## SM with a 15:1 acyl chain

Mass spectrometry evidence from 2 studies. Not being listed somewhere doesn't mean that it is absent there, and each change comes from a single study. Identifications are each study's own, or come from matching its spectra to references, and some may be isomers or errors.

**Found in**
* epididymal adipose tissue (Mus musculus)	1 study
* cerebral cortex (Mus musculus)	1 study
* liver (Mus musculus)	1 study
* skeletal muscle (Mus musculus)	1 study